== ZMO0917 – 2-nitropropane dioxygenase, NPD in Zymomonas mobilis ==

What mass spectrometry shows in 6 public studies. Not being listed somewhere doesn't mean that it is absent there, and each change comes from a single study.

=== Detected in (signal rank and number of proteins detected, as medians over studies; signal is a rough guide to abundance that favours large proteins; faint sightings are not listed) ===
cultured cells [no. 370 of 1500 (6 studies, 320 to 510)]

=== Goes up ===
cellobiose-adapted growth vs glucose growth [cell pellets of Zymomonas mobilis ZM4 expressing Caulobacter crescentus glycosyl hydrolase GH3]: 1.6x (n=3)
cellobiose-adapted growth vs glucose growth [extracellular fraction (culture supernatant) of Zymomonas mobilis ZM4 expressing Caulobacter crescentus glycosyl hydrolase GH3]: 2.5x (n=3)
sucrose-adapted growth vs glucose growth [extracellular fraction (culture supernatant) of Zymomonas mobilis ZM4 expressing Caulobacter crescentus glycosyl hydrolase GH3]: 1.9x (n=3)